## Pseudomonas aeruginosa PA4431, Ubiquinol-cytochrome c reductase iron-sulfur subunit

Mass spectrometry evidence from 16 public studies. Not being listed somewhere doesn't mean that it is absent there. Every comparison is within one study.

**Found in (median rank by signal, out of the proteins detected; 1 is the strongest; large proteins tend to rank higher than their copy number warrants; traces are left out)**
• intracellular in epithelial cells (Pseudomonas aeruginosa with Homo sapiens); #100 of 4200 (1 study)
• cultured cells; #130 of 2800 (11 studies, middle half 70 to 260)
• cultured cells (Pseudomonas aeruginosa with Pseudomonas phage WCHPA-P1); #300 of 3400 (1 study)
• cultured cells (Pseudomonas aeruginosa with Pseudomonas phage phiKZ); #860 of 3000 (2 studies, 480 to 1200)

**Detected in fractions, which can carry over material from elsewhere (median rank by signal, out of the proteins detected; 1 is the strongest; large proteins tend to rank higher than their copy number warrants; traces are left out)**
• cultured cells, extracellular vesicles; #98 of 1500 (2 studies, 77 to 120)
• cultured cells, soluble fraction; #410 of 2200 (1 study)

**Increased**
• carbenicillin (4 h) vs untreated 4 h control [Pseudomonas aeruginosa clinical isolate LESB58 grown in cation-adjusted Mueller-Hinton broth]: 2.3× (n=4)

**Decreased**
• oxaborole-resistant mutant 10 vs wild type [Pseudomonas aeruginosa cultured in LB medium to early stationary phase]: 2× (n=4)
• oxaborole-resistant mutant 11 vs wild type [Pseudomonas aeruginosa cultured in LB medium to early stationary phase]: 1.9× (n=4)